## Naxe (NAD(P)H-hydrate epimerase), Rattus norvegicus [B0BNM1]

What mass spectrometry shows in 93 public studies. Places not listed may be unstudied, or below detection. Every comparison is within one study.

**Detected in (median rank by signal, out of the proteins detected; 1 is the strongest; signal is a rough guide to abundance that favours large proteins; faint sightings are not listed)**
- spermatids  #260 of 4200 (1 study)
- spermatocytes  #350 of 4300 (1 study)
- testis  #370 of 3000 (4 studies, 200 to 680)
- submandibular gland  #490 of 4700 (1 study)
- cultured neuronal cells  #600 of 6300 (1 study)
- prostate  #470 of 3900 (1 study)
- muscle  #320 of 1400 (1 study)
- PC12 cells  #600 of 3600 (3 studies, 530 to 710)
- spleen  #520 of 2600 (1 study)
- right atrium  #770 of 5700 (1 study)
- right ventricle  #750 of 5300 (1 study)
- left atrium  #790 of 5600 (1 study)
- left ventricle  #780 of 5400 (1 study)
- heart left ventricle  #590 of 3000 (4 studies, 480 to 1200)
- ovary  #550 of 2400 (1 study)
- kidney  #750 of 4000 (6 studies, 550 to 2100)
- nucleus accumbens  #1000 of 5900 (2 studies, 570 to 1400)
- Sertoli cells  #870 of 4400 (1 study)
- heart  #850 of 4000 (11 studies, middle half 530 to 1200)
- brain  #770 of 3200 (9 studies, middle half 640 to 1600)
- trigeminal ganglion  #1000 of 4800 (1 study)
- thymus  #930 of 3800 (1 study)
- bone marrow mesenchymal stromal cells  #1300 of 7300 (1 study)
- atrial cardiomyocytes  #1000 of 4400 (1 study)
- cerebral cortex  #960 of 3900 (1 study)
- liver  #880 of 3300 (13 studies, middle half 740 to 980)
- medial prefrontal cortex  #1000 of 4500 (1 study)
- cochlea  #720 of 2000 (1 study)
- NR8383 cells  #1300 of 6000 (1 study)
- kidney tubules  #1300 of 5900 (1 study)
- neurointermediate lobe of pituitary  #1500 of 7400 (2 studies)
- cerebellar white matter  #1200 of 4900 (1 study)
- skeletal muscle  #900 of 2600 (2 studies, 420 to 1400)
- lung  #1300 of 5100 (3 studies, 490 to 1400)
- bronchoalveolar lavage fluid  #610 of 1100 (1 study)
- hippocampus  #1200 of 4400 (9 studies, middle half 1100 to 1500)
- heart ventricle  #860 of 2100 (1 study)
- INS-1E cells  #1500 of 6300 (2 studies, 1300 to 1600)
- frontal cortex  #1400 of 5800 (2 studies, 1200 to 1600)
- primary hepatocytes  #870 of 2200 (1 study)
- plantaris muscle  #650 of 1100 (1 study)
- spinal cord  #1500 of 5500 (4 studies, 1100 to 3700)
- visual cortex  #850 of 1900 (1 study)
- cerebellum molecular layer  #1400 of 5100 (1 study)
- neocortex  #1200 of 3300 (1 study)
- RCS cells  #1200 of 3400 (1 study)
- medial amygdala  #1400 of 4500 (1 study)
- INS-1 cells  #1400 of 4600 (1 study)
- lateral septum  #1300 of 3800 (1 study)
- INS-1 832/13 cells  #1200 of 3200 (1 study)
- cortical neurons  #1300 of 3300 (2 studies)
- astrocytes  #1400 of 3700 (1 study)
- glomerulus  #1900 of 6200 (1 study)
- cardiomyocytes  #1500 of 3500 (4 studies, 550 to 1600)
- cardiomyocyte-neuron co-culture  #1400 of 2500 (1 study)
- colon  #1200 of 1800 (1 study)
- urine  #1300 of 1900 (1 study)
- cardiac fibroblasts  #1600 of 2800 (1 study)
- oligodendrocyte precursor cells  #1800 of 3400 (1 study)

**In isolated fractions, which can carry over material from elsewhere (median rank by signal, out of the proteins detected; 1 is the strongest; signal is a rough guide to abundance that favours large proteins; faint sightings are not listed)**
- INS-1E cells, cytoplasm  #820 of 6800 (1 study)
- cultured neuronal cells, culture medium  #680 of 2900 (1 study)
- INS-1E cells, membranes  #1800 of 9300 (1 study)
- frontal cortex, synaptosomes  #1600 of 6700 (1 study)

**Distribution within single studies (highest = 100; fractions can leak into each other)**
- testis 100, liver 75, heart 74, skeletal muscle 57, down to spleen 34
- testis 100, kidney 59, lung 41, skeletal muscle 38
- fractions of INS-1E cells: cytoplasm 100, whole 38, membranes 29, nucleus 8

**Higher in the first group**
- 7-day myotubes vs undifferentiated myoblasts, in membrane-enriched fraction of rat L6 myoblast cell line differentiated into myotubes: 1.5× (n=3)

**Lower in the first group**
- bile acid diet (1% w/w, 10 days) vs control diet, in colonic epithelial cells isolated from male Wistar Munich rats: 1.4× (n=5)
- Tbx18 transduction vs GFP transduction, in neonatal rat ventricular myocytes in culture: 1.4× (n=5)

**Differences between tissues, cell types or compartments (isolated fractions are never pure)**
- cytoplasm vs total lysate, in Rattus norvegicus INS-1E cells: 2× higher (n=3)
- nucleus vs total lysate, in Rattus norvegicus INS-1E cells: 4.5× lower (n=3)
- tubules vs glomeruli, after ex vivo perifusion, in Rattus norvegicus: 2× higher (n=3)
- lung vs kidney, in Rattus norvegicus: 1.5× lower (n=4)
- skeletal muscle vs liver, both fresh frozen, in Rattus norvegicus: 1.5× higher (n=4)
- testis vs liver, both fresh frozen, in Rattus norvegicus: 1.8× higher (n=4)
- testis vs kidney, in Rattus norvegicus: 1.7× higher (n=4)